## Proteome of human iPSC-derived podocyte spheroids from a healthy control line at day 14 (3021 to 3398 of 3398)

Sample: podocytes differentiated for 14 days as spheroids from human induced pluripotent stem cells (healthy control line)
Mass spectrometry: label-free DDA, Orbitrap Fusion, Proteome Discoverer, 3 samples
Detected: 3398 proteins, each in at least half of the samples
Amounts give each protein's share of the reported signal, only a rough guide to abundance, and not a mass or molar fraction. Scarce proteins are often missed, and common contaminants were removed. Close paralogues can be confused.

3021. NSUN5 – 28S rRNA (cytosine-C(5))-methyltransferase | 4.5 ppm
3022. IGSF3 – Immunoglobulin superfamily member 3 | 4.5 ppm
3023. GTF2E1 – General transcription factor IIE subunit 1 | 4.4 ppm
3024. SAAL1 – Protein SAAL1 | 4.4 ppm
3025. NAGLU – Alpha-N-acetylglucosaminidase | 4.4 ppm
3026. SAFB2 – Scaffold attachment factor B2 | 4.4 ppm
3027. ATP6AP2 – Renin receptor | 4.3 ppm
3028. SSU72 – RNA polymerase II subunit A C-terminal domain phosphatase SSU72 | 4.3 ppm
3029. FAM98A – Protein FAM98A | 4.3 ppm
3030. CLGN – Calmegin | 4.3 ppm
3031. TSEN34 – tRNA-splicing endonuclease subunit Sen34 | 4.3 ppm
3032. PPIE – Peptidyl-prolyl cis-trans isomerase E | 4.2 ppm
3033. ATP1B3 – Sodium/potassium-transporting ATPase subunit beta-3 | 4.2 ppm
3034. PARN – Poly(A)-specific ribonuclease PARN | 4.2 ppm
3035. NOVA1 – RNA-binding protein Nova-1 | 4.2 ppm
3036. KIF22 – Kinesin-like protein KIF22 | 4.2 ppm
3037. AATF – Protein AATF | 4.2 ppm
3038. FAM114A2 – Protein FAM114A2 | 4.2 ppm
3039. CKAP2 – Cytoskeleton-associated protein 2 | 4.2 ppm
3040. ACSF3 – Malonate--CoA ligase ACSF3, mitochondrial | 4.2 ppm
3041. ABHD12 – Lysophosphatidylserine lipase ABHD12 | 4.2 ppm
3042. LAMA5 – Laminin subunit alpha-5 | 4.2 ppm
3043. ASRGL1 – Isoaspartyl peptidase/L-asparaginase | 4.2 ppm
3044. KRT7 – Keratin, type II cytoskeletal 7 | 4.1 ppm
3045. PTPRF – Receptor-type tyrosine-protein phosphatase F | 4.1 ppm
3046. TTI1 – TELO2-interacting protein 1 homolog | 4.1 ppm
3047. PRKD1 – Serine/threonine-protein kinase D1 | 4.1 ppm
3048. HSPG2 – Basement membrane-specific heparan sulfate proteoglycan core protein | 4.1 ppm
3049. FBXL12 – F-box/LRR-repeat protein 12 | 4.1 ppm, seen in 2 of 3
3050. RCOR3 – REST corepressor 3 | 4.1 ppm
3051. AP1S1 – AP-1 complex subunit sigma-1A | 4.1 ppm
3052. INTS4 – Integrator complex subunit 4 | 4.1 ppm
3053. TRMT5 – tRNA (guanine(37)-N(1))-methyltransferase | 4.1 ppm
3054. CAB39 – Calcium-binding protein 39 | 4.1 ppm
3055. TERF2 – Telomeric repeat-binding factor 2 | 4.1 ppm
3056. BAG5 – BAG family molecular chaperone regulator 5 | 4 ppm
3057. MYO1C – Unconventional myosin-Ic | 4 ppm
3058. HDAC3 – Histone deacetylase 3 | 4 ppm
3059. DGAT1 – Diacylglycerol O-acyltransferase 1 | 4 ppm
3060. PHF3 – PHD finger protein 3 | 4 ppm
3061. CHAF1B – Chromatin assembly factor 1 subunit B | 4 ppm
3062. APOBEC3F – DNA dC->dU-editing enzyme APOBEC-3F | 4 ppm
3063. LMCD1 – LIM and cysteine-rich domains protein 1 | 4 ppm, seen in 2 of 3
3064. ARHGEF7 – Rho guanine nucleotide exchange factor 7 | 4 ppm
3065. ARMC9 – LisH domain-containing protein ARMC9 | 4 ppm
3066. CCDC134 – Coiled-coil domain-containing protein 134 | 4 ppm
3067. SYAP1 – Synapse-associated protein 1 | 3.9 ppm
3068. ARID3B – AT-rich interactive domain-containing protein 3B | 3.9 ppm
3069. FUT11 – GDP-fucose protein O-fucosyltransferase 4 | 3.9 ppm
3070. CUX1 – Protein CASP | 3.9 ppm
3071. FNTB – Protein farnesyltransferase subunit beta | 3.9 ppm
3072. ARG2 – Arginase-2, mitochondrial | 3.9 ppm
3073. ZPR1 – Zinc finger protein ZPR1 | 3.9 ppm
3074. METTL16 – RNA N(6)-adenosine-methyltransferase METTL16 | 3.9 ppm
3075. MRPL24 – Large ribosomal subunit protein uL24m | 3.9 ppm
3076. MXRA7 – Matrix-remodeling-associated protein 7 | 3.9 ppm, seen in 2 of 3
3077. RBM4B – RNA-binding protein 4B | 3.8 ppm
3078. EHMT1 – Histone-lysine N-methyltransferase EHMT1 | 3.8 ppm
3079. MOCS3 – Adenylyltransferase and sulfurtransferase MOCS3 | 3.8 ppm
3080. ATXN2 – Ataxin-2 | 3.8 ppm
3081. TRUB1 – Pseudouridylate synthase TRUB1 | 3.8 ppm, seen in 2 of 3
3082. TRMT6 – tRNA (adenine(58)-N(1))-methyltransferase non-catalytic subunit TRM6 | 3.8 ppm
3083. SMN1 – Survival motor neuron protein | 3.8 ppm, seen in 2 of 3
3084. DPH5 – Diphthine methyl ester synthase | 3.8 ppm
3085. COQ8B – Atypical kinase COQ8B, mitochondrial | 3.8 ppm
3086. NENF – Neudesin | 3.8 ppm
3087. RBM6 – RNA-binding protein 6 | 3.7 ppm
3088. MCAT – Malonyl-CoA-acyl carrier protein transacylase, mitochondrial | 3.7 ppm
3089. CP – Ceruloplasmin | 3.7 ppm, seen in 2 of 3
3090. MTFR1L – Mitochondrial fission regulator 1-like | 3.7 ppm
3091. VCAN – Versican core protein | 3.7 ppm
3092. SCYL2 – SCY1-like protein 2 | 3.7 ppm
3093. VPS11 – Vacuolar protein sorting-associated protein 11 homolog | 3.7 ppm
3094. OGFR – Opioid growth factor receptor | 3.7 ppm
3095. CDH2 – Cadherin-2 | 3.7 ppm, seen in 2 of 3
3096. LGALS3 – Galectin-3 | 3.7 ppm
3097. SLAIN2 – SLAIN motif-containing protein 2 | 3.7 ppm
3098. NUFIP2 – FMR1-interacting protein NUFIP2 | 3.7 ppm
3099. NR2F6 – Nuclear receptor subfamily 2 group F member 6 | 3.6 ppm
3100. SIRT5 – NAD-dependent protein deacylase sirtuin-5, mitochondrial | 3.6 ppm
3101. TCP11L1 – T-complex protein 11-like protein 1 | 3.6 ppm
3102. CMSS1 – Protein CMSS1 | 3.6 ppm
3103. ENO2 – Gamma-enolase | 3.6 ppm, seen in 2 of 3
3104. MYO18A – Unconventional myosin-XVIIIa | 3.6 ppm
3105. TEAD1 – Transcriptional enhancer factor TEF-1 | 3.6 ppm
3106. PI4K2A – Phosphatidylinositol 4-kinase type 2-alpha | 3.6 ppm
3107. TOE1 – Target of EGR1 protein 1 | 3.6 ppm
3108. PRKCA – Protein kinase C alpha type | 3.5 ppm
3109. CD81 – CD81 antigen | 3.5 ppm
3110. TMEM209 – Transmembrane protein 209 | 3.5 ppm
3111. SUZ12 – Polycomb protein SUZ12 | 3.5 ppm
3112. NOP14 – Nucleolar protein 14 | 3.5 ppm
3113. IFT74 – Intraflagellar transport protein 74 homolog | 3.5 ppm
3114. SPTLC2 – Serine palmitoyltransferase 2 | 3.5 ppm
3115. GALNT7 – N-acetylgalactosaminyltransferase 7 | 3.5 ppm
3116. RRP15 – RRP15-like protein | 3.5 ppm
3117. ATE1 – Arginyl-tRNA--protein transferase 1 | 3.5 ppm
3118. GNB4 – Guanine nucleotide-binding protein subunit beta-4 | 3.5 ppm, seen in 2 of 3
3119. PNISR – Arginine/serine-rich protein PNISR | 3.5 ppm, seen in 2 of 3
3120. MORF4L1 – Mortality factor 4-like protein 1 | 3.4 ppm, seen in 2 of 3
3121. SERPINB1 – Leukocyte elastase inhibitor | 3.4 ppm
3122. PANX1 – Pannexin-1 | 3.4 ppm
3123. INTS6 – Integrator complex subunit 6 | 3.4 ppm
3124. PNPLA6 – Patatin-like phospholipase domain-containing protein 6 | 3.4 ppm
3125. DHX40 – Probable ATP-dependent RNA helicase DHX40 | 3.4 ppm
3126. PREB – Guanine nucleotide-exchange factor SEC12 | 3.4 ppm
3127. EMC3 – ER membrane protein complex subunit 3 | 3.4 ppm
3128. TOR1A – Torsin-1A | 3.4 ppm
3129. TAOK1 – Serine/threonine-protein kinase TAO1 | 3.4 ppm
3130. BABAM1 – BRISC and BRCA1-A complex member 1 | 3.4 ppm
3131. EXOC6B – Exocyst complex component 6B | 3.3 ppm
3132. CDYL – Chromodomain Y-like protein | 3.3 ppm
3133. CPNE2 – Copine-2 | 3.3 ppm
3134. PYCR2 – Pyrroline-5-carboxylate reductase 2 | 3.3 ppm
3135. VWA8 – von Willebrand factor A domain-containing protein 8 | 3.3 ppm
3136. NR2F2 – COUP transcription factor 2 | 3.3 ppm
3137. B3GAT3 – Galactosylgalactosylxylosylprotein 3-beta-glucuronosyltransferase 3 | 3.3 ppm
3138. LPP – Lipoma-preferred partner | 3.2 ppm
3139. SRPK1 – SRSF protein kinase 1 | 3.2 ppm
3140. SPTBN2 – Spectrin beta chain, non-erythrocytic 2 | 3.2 ppm
3141. BCAM – Basal cell adhesion molecule | 3.2 ppm
3142. SLC30A9 – Proton-coupled zinc antiporter SLC30A9, mitochondrial | 3.2 ppm, seen in 2 of 3
3143. KCTD1 – BTB/POZ domain-containing protein KCTD1 | 3.2 ppm
3144. HEBP1 – Heme-binding protein 1 | 3.2 ppm, seen in 2 of 3
3145. STX12 – Syntaxin-12 | 3.2 ppm, seen in 2 of 3
3146. DNM3 – Dynamin-3 | 3.2 ppm
3147. FNBP1L – Formin-binding protein 1-like | 3.2 ppm
3148. ATL2 – Atlastin-2 | 3.1 ppm
3149. NHEJ1 – Non-homologous end-joining factor 1 | 3.1 ppm
3150. AAR2 – Protein AAR2 homolog | 3.1 ppm
3151. HSD17B11 – Estradiol 17-beta-dehydrogenase 11 | 3.1 ppm
3152. FAM118A – Protein FAM118A | 3.1 ppm
3153. POLR2D – DNA-directed RNA polymerase II subunit RPB4 | 3.1 ppm
3154. FLAD1 – FAD synthase | 3.1 ppm
3155. ATL3 – Atlastin-3 | 3.1 ppm
3156. LZIC – Protein LZIC | 3.1 ppm
3157. ARVCF – Splicing regulator ARVCF | 3 ppm
3158. CAMK2G – Calcium/calmodulin-dependent protein kinase type II subunit gamma | 3 ppm
3159. PIP5K1A – Phosphatidylinositol 4-phosphate 5-kinase type-1 alpha | 3 ppm
3160. MEST – Mesoderm-specific transcript homolog protein | 3 ppm
3161. YTHDF3 – YTH domain-containing family protein 3 | 3 ppm
3162. SMAD1 – Mothers against decapentaplegic homolog 1 | 3 ppm
3163. WASHC4 – WASH complex subunit 4 | 3 ppm
3164. VCAM1 – Vascular cell adhesion protein 1 | 3 ppm, seen in 2 of 3
3165. DENND4C – DENN domain-containing protein 4C | 3 ppm, seen in 2 of 3
3166. DSC2 – Desmocollin-2 | 3 ppm, seen in 2 of 3
3167. PIH1D1 – PIH1 domain-containing protein 1 | 2.9 ppm
3168. WDR91 – WD repeat-containing protein 91 | 2.9 ppm
3169. GSTM1 – Glutathione S-transferase Mu 1 | 2.9 ppm
3170. SARDH – Sarcosine dehydrogenase, mitochondrial | 2.9 ppm
3171. EPDR1 – Mammalian ependymin-related protein 1 | 2.9 ppm
3172. MON2 – Protein MON2 homolog | 2.9 ppm
3173. DSN1 – Kinetochore-associated protein DSN1 homolog | 2.9 ppm
3174. MYO9B – Unconventional myosin-IXb | 2.9 ppm
3175. NEDD1 – Protein NEDD1 | 2.9 ppm
3176. PPP1R12C – Protein phosphatase 1 regulatory subunit 12C | 2.9 ppm
3177. IQGAP2 – Ras GTPase-activating-like protein IQGAP2 | 2.9 ppm
3178. SKIL – Ski-like protein | 2.8 ppm
3179. FAF1 – FAS-associated factor 1 | 2.8 ppm
3180. QTRT2 – Queuine tRNA-ribosyltransferase accessory subunit 2 | 2.8 ppm
3181. DHX57 – Putative ATP-dependent RNA helicase DHX57 | 2.8 ppm
3182. BAIAP2 – BAR/IMD domain-containing adapter protein 2 | 2.8 ppm, seen in 2 of 3
3183. NDC1 – Nucleoporin NDC1 | 2.8 ppm, seen in 2 of 3
3184. PDIA5 – Protein disulfide-isomerase A5 | 2.8 ppm, seen in 2 of 3
3185. DLGAP5 – Disks large-associated protein 5 | 2.8 ppm
3186. TP53BP2 – Apoptosis-stimulating of p53 protein 2 | 2.8 ppm
3187. EXOG – Nuclease EXOG, mitochondrial | 2.8 ppm
3188. NSD2 – Histone-lysine N-methyltransferase NSD2 | 2.8 ppm
3189. HMBS – Porphobilinogen deaminase | 2.7 ppm
3190. PLCB3 – 1-phosphatidylinositol 4,5-bisphosphate phosphodiesterase beta-3 | 2.7 ppm
3191. DNAJB4 – DnaJ homolog subfamily B member 4 | 2.7 ppm
3192. ZNF423 – Zinc finger protein 423 | 2.7 ppm
3193. FAM162A – Protein FAM162A | 2.7 ppm, seen in 2 of 3
3194. SPAG9 – C-Jun-amino-terminal kinase-interacting protein 4 | 2.7 ppm
3195. GCC2 – GRIP and coiled-coil domain-containing protein 2 | 2.7 ppm
3196. CTH – Cystathionine gamma-lyase | 2.7 ppm, seen in 2 of 3
3197. AAK1 – AP2-associated protein kinase 1 | 2.7 ppm
3198. ZNF516 – Zinc finger protein 516 | 2.7 ppm, seen in 2 of 3
3199. ZC3H7B – Zinc finger CCCH domain-containing protein 7B | 2.7 ppm
3200. USP4 – Ubiquitin carboxyl-terminal hydrolase 4 | 2.7 ppm
3201. KANSL3 – KAT8 regulatory NSL complex subunit 3 | 2.7 ppm
3202. STRIP1 – Striatin-interacting protein 1 | 2.6 ppm
3203. SEC16A – Protein transport protein Sec16A | 2.6 ppm, seen in 2 of 3
3204. STK38L – Serine/threonine-protein kinase 38-like | 2.6 ppm
3205. TRIO – Triple functional domain protein | 2.6 ppm
3206. RBM7 – RNA-binding protein 7 | 2.6 ppm
3207. LAMB2 – Laminin subunit beta-2 | 2.6 ppm, seen in 2 of 3
3208. SH3BP5L – SH3 domain-binding protein 5-like | 2.6 ppm, seen in 2 of 3
3209. ANAPC1 – Anaphase-promoting complex subunit 1 | 2.6 ppm
3210. FBLN1 – Fibulin-1 | 2.6 ppm
3211. MCU – Calcium uniporter protein, mitochondrial | 2.6 ppm
3212. NUBPL – Iron-sulfur cluster transfer protein NUBPL | 2.6 ppm
3213. WT1 – Wilms tumor protein | 2.5 ppm, seen in 2 of 3
3214. AFG2B – ATPase family gene 2 protein homolog B | 2.5 ppm
3215. CHD7 – Chromodomain-helicase-DNA-binding protein 7 | 2.5 ppm
3216. DVL2 – Segment polarity protein dishevelled homolog DVL-2 | 2.5 ppm
3217. LAMA4 – Laminin subunit alpha-4 | 2.5 ppm
3218. UBE4B – Ubiquitin conjugation factor E4 B | 2.5 ppm
3219. EXTL2 – Exostosin-like 2 | 2.5 ppm
3220. EIF1 – Eukaryotic translation initiation factor 1 | 2.5 ppm
3221. PANK4 – 4'-phosphopantetheine phosphatase | 2.5 ppm
3222. ARFGAP1 – ADP-ribosylation factor GTPase-activating protein 1 | 2.5 ppm, seen in 2 of 3
3223. PTPN9 – Tyrosine-protein phosphatase non-receptor type 9 | 2.5 ppm
3224. COG6 – Conserved oligomeric Golgi complex subunit 6 | 2.5 ppm
3225. CENPF – Centromere protein F | 2.5 ppm
3226. TJP2 – Tight junction protein 2 | 2.5 ppm
3227. TRMT1L – tRNA (guanine(27)-N(2))-dimethyltransferase | 2.5 ppm
3228. MZT1 – Mitotic-spindle organizing protein 1 | 2.5 ppm
3229. MAPK8IP3 – C-Jun-amino-terminal kinase-interacting protein 3 | 2.4 ppm
3230. GTF2E2 – Transcription initiation factor IIE subunit beta | 2.4 ppm
3231. NOC3L – Nucleolar complex protein 3 homolog | 2.4 ppm, seen in 2 of 3
3232. EXOC5 – Exocyst complex component 5 | 2.4 ppm
3233. TRMT11 – tRNA (guanine(10)-N(2))-methyltransferase TRMT11 | 2.4 ppm
3234. PDCL3 – Phosducin-like protein 3 | 2.4 ppm, seen in 2 of 3
3235. RRS1 – Ribosome biogenesis regulatory protein homolog | 2.4 ppm, seen in 2 of 3
3236. PDXP – Chronophin | 2.4 ppm, seen in 2 of 3
3237. MZT2B – Mitotic-spindle organizing protein 2B | 2.4 ppm
3238. RAC3 – Ras-related C3 botulinum toxin substrate 3 | 2.4 ppm
3239. CHTF18 – Chromosome transmission fidelity protein 18 homolog | 2.4 ppm
3240. HPCAL1 – Hippocalcin-like protein 1 | 2.3 ppm
3241. MAP1A – Microtubule-associated protein 1A | 2.3 ppm
3242. BIRC6 – Dual E2 ubiquitin-conjugating enzyme/E3 ubiquitin-protein ligase BIRC6 | 2.3 ppm
3243. TBRG4 – FAST kinase domain-containing protein 4 | 2.3 ppm
3244. CCDC22 – Coiled-coil domain-containing protein 22 | 2.3 ppm
3245. MYOF – Myoferlin | 2.3 ppm
3246. HMG20B – SWI/SNF-related matrix-associated actin-dependent regulator of chromatin subfamily E member 1-related | 2.3 ppm
3247. DHX29 – ATP-dependent RNA helicase DHX29 | 2.3 ppm
3248. UBR7 – Putative E3 ubiquitin-protein ligase UBR7 | 2.3 ppm
3249. ZWILCH – Protein zwilch homolog | 2.3 ppm
3250. ZGPAT – Zinc finger CCCH-type with G patch domain-containing protein | 2.3 ppm
3251. CNOT8 – CCR4-NOT transcription complex subunit 8 | 2.3 ppm
3252. RASA1 – Ras GTPase-activating protein 1 | 2.3 ppm
3253. C2CD5 – C2 domain-containing protein 5 | 2.3 ppm
3254. SAMD4B – Protein Smaug homolog 2 | 2.3 ppm
3255. PHF2 – Lysine-specific demethylase PHF2 | 2.3 ppm, seen in 2 of 3
3256. IPO11 – Importin-11 | 2.2 ppm, seen in 2 of 3
3257. SUPV3L1 – ATP-dependent RNA helicase SUPV3L1, mitochondrial | 2.2 ppm
3258. ITM2B – Integral membrane protein 2B | 2.2 ppm
3259. LRRFIP2 – Leucine-rich repeat flightless-interacting protein 2 | 2.2 ppm
3260. CCNY – Cyclin-Y | 2.2 ppm
3261. FADD – FAS-associated death domain protein | 2.2 ppm
3262. ORC2 – Origin recognition complex subunit 2 | 2.2 ppm
3263. DYNLL2 – Dynein light chain 2, cytoplasmic | 2.2 ppm, seen in 2 of 3
3264. UACA – Uveal autoantigen with coiled-coil domains and ankyrin repeats | 2.2 ppm
3265. ZMYM3 – Zinc finger MYM-type protein 3 | 2.2 ppm, seen in 2 of 3
3266. TOR2A – Torsin-2A | 2.2 ppm
3267. BPTF – Nucleosome-remodeling factor subunit BPTF | 2.2 ppm
3268. ASPSCR1 – Tether containing UBX domain for GLUT4 | 2.2 ppm
3269. GLE1 – mRNA export factor GLE1 | 2.2 ppm
3270. RBM19 – Probable RNA-binding protein 19 | 2.2 ppm
3271. DDB2 – DNA damage-binding protein 2 | 2.1 ppm
3272. GRK2 – Beta-adrenergic receptor kinase 1 | 2.1 ppm
3273. EML3 – Echinoderm microtubule-associated protein-like 3 | 2.1 ppm, seen in 2 of 3
3274. MRPL20 – Large ribosomal subunit protein bL20m | 2.1 ppm
3275. CHD1L – Chromodomain-helicase-DNA-binding protein 1-like | 2.1 ppm
3276. DYNC2H1 – Cytoplasmic dynein 2 heavy chain 1 | 2.1 ppm
3277. FHIP2A – FHF complex subunit HOOK interacting protein 2A | 2.1 ppm
3278. LSM14A – Protein LSM14 homolog A | 2.1 ppm
3279. TELO2 – Telomere length regulation protein TEL2 homolog | 2.1 ppm
3280. COG4 – Conserved oligomeric Golgi complex subunit 4 | 2.1 ppm
3281. MFAP1 – Microfibrillar-associated protein 1 | 2 ppm, seen in 2 of 3
3282. HAUS5 – HAUS augmin-like complex subunit 5 | 2 ppm
3283. SCAF4 – SR-related and CTD-associated factor 4 | 2 ppm
3284. GFM2 – Ribosome-releasing factor 2, mitochondrial | 2 ppm
3285. ARL2BP – ADP-ribosylation factor-like protein 2-binding protein | 2 ppm
3286. CLIP2 – CAP-Gly domain-containing linker protein 2 | 2 ppm, seen in 2 of 3
3287. NCOR1 – Nuclear receptor corepressor 1 | 2 ppm
3288. RAP1A – Ras-related protein Rap-1A | 2 ppm, seen in 2 of 3
3289. PPFIA1 – Liprin-alpha-1 | 2 ppm
3290. SLC44A1 – Choline transporter-like protein 1 | 1.9 ppm
3291. RECK – Reversion-inducing cysteine-rich protein with Kazal motifs | 1.9 ppm
3292. MRPL28 – Large ribosomal subunit protein bL28m | 1.9 ppm
3293. MALT1 – Mucosa-associated lymphoid tissue lymphoma translocation protein 1 | 1.9 ppm
3294. CSTF2 – Cleavage stimulation factor subunit 2 | 1.9 ppm
3295. WDR33 – pre-mRNA 3' end processing protein WDR33 | 1.9 ppm
3296. SMG9 – Nonsense-mediated mRNA decay factor SMG9 | 1.9 ppm
3297. RUFY1 – RUN and FYVE domain-containing protein 1 | 1.9 ppm
3298. GAK – Cyclin-G-associated kinase | 1.9 ppm
3299. Q6ZSR9 – Uncharacterized protein FLJ45252 | 1.9 ppm, seen in 2 of 3
3300. ZNF462 – Zinc finger protein 462 | 1.9 ppm, seen in 2 of 3
3301. IFT140 – Intraflagellar transport protein 140 homolog | 1.9 ppm
3302. SHC1 – SHC-transforming protein 1 | 1.9 ppm
3303. ATRN – Attractin | 1.9 ppm
3304. ALG1 – Chitobiosyldiphosphodolichol beta-mannosyltransferase | 1.9 ppm, seen in 2 of 3
3305. TK1 – Thymidine kinase, cytosolic | 1.9 ppm, seen in 2 of 3
3306. TPMT – Thiopurine S-methyltransferase | 1.8 ppm
3307. ZC3H18 – Zinc finger CCCH domain-containing protein 18 | 1.8 ppm, seen in 2 of 3
3308. INTS9 – Integrator complex subunit 9 | 1.8 ppm
3309. MPPED2 – Metallophosphoesterase MPPED2 | 1.8 ppm
3310. AGRN – Agrin | 1.8 ppm
3311. ASAP1 – Arf-GAP with SH3 domain, ANK repeat and PH domain-containing protein 1 | 1.8 ppm
3312. LRRC8A – Volume-regulated anion channel subunit LRRC8A | 1.8 ppm
3313. NANP – N-acylneuraminate-9-phosphatase | 1.8 ppm, seen in 2 of 3
3314. NCAPG2 – Condensin-2 complex subunit G2 | 1.8 ppm
3315. DEGS1 – Sphingolipid delta(4)-desaturase DES1 | 1.7 ppm
3316. AGFG1 – Arf-GAP domain and FG repeat-containing protein 1 | 1.7 ppm, seen in 2 of 3
3317. USP22 – Ubiquitin carboxyl-terminal hydrolase 22 | 1.7 ppm, seen in 2 of 3
3318. CDK16 – Cyclin-dependent kinase 16 | 1.7 ppm, seen in 2 of 3
3319. PTPN12 – Tyrosine-protein phosphatase non-receptor type 12 | 1.7 ppm, seen in 2 of 3
3320. ACADS – Short-chain specific acyl-CoA dehydrogenase, mitochondrial | 1.7 ppm, seen in 2 of 3
3321. NUDT2 – Bis(5'-nucleosyl)-tetraphosphatase [asymmetrical] | 1.7 ppm, seen in 2 of 3
3322. GSPT2 – Eukaryotic peptide chain release factor GTP-binding subunit ERF3B | 1.6 ppm, seen in 2 of 3
3323. KMT2A – Histone-lysine N-methyltransferase 2A | 1.6 ppm
3324. SUOX – Sulfite oxidase, mitochondrial | 1.6 ppm, seen in 2 of 3
3325. ANKLE2 – Ankyrin repeat and LEM domain-containing protein 2 | 1.6 ppm, seen in 2 of 3
3326. PALM2AKAP2 – PALM2-AKAP2 fusion protein | 1.6 ppm, seen in 2 of 3
3327. CHST14 – Carbohydrate sulfotransferase 14 | 1.6 ppm, seen in 2 of 3
3328. CD74 – HLA class II histocompatibility antigen gamma chain | 1.6 ppm, seen in 2 of 3
3329. EPHB4 – Ephrin type-B receptor 4 | 1.6 ppm
3330. PEX19 – Peroxisomal biogenesis factor 19 | 1.5 ppm, seen in 2 of 3
3331. ARID1B – AT-rich interactive domain-containing protein 1B | 1.5 ppm
3332. CPSF4 – Cleavage and polyadenylation specificity factor subunit 4 | 1.5 ppm, seen in 2 of 3
3333. CES1 – Liver carboxylesterase 1 | 1.5 ppm
3334. EP400 – E1A-binding protein p400 | 1.5 ppm
3335. AGAP3 – Arf-GAP with GTPase, ANK repeat and PH domain-containing protein 3 | 1.5 ppm, seen in 2 of 3
3336. FREM1 – FRAS1-related extracellular matrix protein 1 | 1.5 ppm, seen in 2 of 3
3337. NOP9 – Nucleolar protein 9 | 1.5 ppm, seen in 2 of 3
3338. RILPL1 – RILP-like protein 1 | 1.5 ppm
3339. TLK1 – Serine/threonine-protein kinase tousled-like 1 | 1.4 ppm
3340. FAM91A1 – Protein FAM91A1 | 1.4 ppm
3341. CAND2 – Cullin-associated NEDD8-dissociated protein 2 | 1.4 ppm, seen in 2 of 3
3342. SCRN3 – Secernin-3 | 1.4 ppm, seen in 2 of 3
3343. KIRREL1 – Kin of IRRE-like protein 1 | 1.4 ppm, seen in 2 of 3
3344. CCNB1 – G2/mitotic-specific cyclin-B1 | 1.3 ppm, seen in 2 of 3
3345. RWDD1 – RWD domain-containing protein 1 | 1.3 ppm, seen in 2 of 3
3346. HEMK2 – Methyltransferase HEMK2 | 1.3 ppm
3347. SEC23B – Protein transport protein Sec23B | 1.3 ppm
3348. YME1L1 – ATP-dependent zinc metalloprotease YME1L1 | 1.3 ppm
3349. NAT14 – Probable N-acetyltransferase 14 | 1.3 ppm, seen in 2 of 3
3350. RAP2A – Ras-related protein Rap-2a | 1.3 ppm
3351. TSC2 – Tuberin | 1.3 ppm, seen in 2 of 3
3352. BRAT1 – Integrator complex assembly factor BRAT1 | 1.2 ppm, seen in 2 of 3
3353. LRRFIP1 – Leucine-rich repeat flightless-interacting protein 1 | 1.2 ppm
3354. UTP6 – U3 small nucleolar RNA-associated protein 6 homolog | 1.2 ppm, seen in 2 of 3
3355. RIDA – 2-iminobutanoate/2-iminopropanoate deaminase | 1.2 ppm, seen in 2 of 3
3356. MRPL52 – Large ribosomal subunit protein mL52 | 1.2 ppm, seen in 2 of 3
3357. PPP1CC – Serine/threonine-protein phosphatase PP1-gamma catalytic subunit | 1.2 ppm, seen in 2 of 3
3358. P0DOX7 – Immunoglobulin kappa light chain | 1.1 ppm
3359. ASF1A – Histone chaperone ASF1A | 1.1 ppm, seen in 2 of 3
3360. VPS51 – Vacuolar protein sorting-associated protein 51 homolog | 1.1 ppm, seen in 2 of 3
3361. CCDC97 – Coiled-coil domain-containing protein 97 | 1.1 ppm, seen in 2 of 3
3362. MAU2 – MAU2 chromatid cohesion factor homolog | 1.1 ppm, seen in 2 of 3
3363. ADSS1 – Adenylosuccinate synthetase isozyme 1 | 1.1 ppm
3364. ERBIN – Erbin | 1 ppm, seen in 2 of 3
3365. NDRG3 – Protein NDRG3 | 1 ppm, seen in 2 of 3
3366. COMMD8 – COMM domain-containing protein 8 | 1 ppm, seen in 2 of 3
3367. NOTCH3 – Neurogenic locus notch homolog protein 3 | 1 ppm, seen in 2 of 3
3368. DCLK2 – Serine/threonine-protein kinase DCLK2 | 1 ppm, seen in 2 of 3
3369. GOLGB1 – Golgin subfamily B member 1 | 0.99 ppm, seen in 2 of 3
3370. KIF1C – Kinesin-like protein KIF1C | 0.99 ppm, seen in 2 of 3
3371. RARS2 – Probable arginine--tRNA ligase, mitochondrial | 0.98 ppm
3372. APAF1 – Apoptotic protease-activating factor 1 | 0.98 ppm, seen in 2 of 3
3373. PPP2R1B – Serine/threonine-protein phosphatase 2A 65 kDa regulatory subunit A beta isoform | 0.97 ppm, seen in 2 of 3
3374. H1-1 – Histone H1.1 | 0.96 ppm, seen in 2 of 3
3375. KANK2 – KN motif and ankyrin repeat domain-containing protein 2 | 0.96 ppm, seen in 2 of 3
3376. HEATR6 – HEAT repeat-containing protein 6 | 0.95 ppm
3377. PAXBP1 – PAX3- and PAX7-binding protein 1 | 0.95 ppm, seen in 2 of 3
3378. ACOX3 – Peroxisomal acyl-coenzyme A oxidase 3 | 0.94 ppm, seen in 2 of 3
3379. MICU1 – Calcium uptake protein 1, mitochondrial | 0.93 ppm, seen in 2 of 3
3380. HMBOX1 – Homeobox-containing protein 1 | 0.93 ppm, seen in 2 of 3
3381. XPO6 – Exportin-6 | 0.89 ppm, seen in 2 of 3
3382. MED24 – Mediator of RNA polymerase II transcription subunit 24 | 0.85 ppm, seen in 2 of 3
3383. SMARCA2 – SWI/SNF-related matrix-associated actin-dependent regulator of chromatin subfamily A member 2 | 0.85 ppm, seen in 2 of 3
3384. KIF15 – Kinesin-like protein KIF15 | 0.84 ppm
3385. IFT81 – Intraflagellar transport protein 81 homolog | 0.84 ppm
3386. NID1 – Nidogen-1 | 0.82 ppm, seen in 2 of 3
3387. FADS1 – Acyl-CoA (8-3)-desaturase | 0.82 ppm, seen in 2 of 3
3388. ASAP2 – Arf-GAP with SH3 domain, ANK repeat and PH domain-containing protein 2 | 0.8 ppm, seen in 2 of 3
3389. SLC38A10 – Solute carrier family 38 member 10 | 0.79 ppm, seen in 2 of 3
3390. CACNA2D2 – Voltage-dependent calcium channel subunit alpha-2/delta-2 | 0.78 ppm, seen in 2 of 3
3391. NEDD4 – E3 ubiquitin-protein ligase NEDD4 | 0.74 ppm, seen in 2 of 3
3392. TASOR – Protein TASOR | 0.66 ppm, seen in 2 of 3
3393. PTGR2 – Prostaglandin reductase 2 | 0.6 ppm, seen in 2 of 3
3394. PYGM – Glycogen phosphorylase, muscle form | 0.6 ppm, seen in 2 of 3
3395. USP15 – Ubiquitin carboxyl-terminal hydrolase 15 | 0.57 ppm, seen in 2 of 3
3396. PI4KA – Phosphatidylinositol 4-kinase alpha | 0.54 ppm, seen in 2 of 3
3397. ZNF354A – Zinc finger protein 354A | 0.48 ppm, seen in 2 of 3
3398. PTMA – Prothymosin alpha | 0.18 ppm, seen in 2 of 3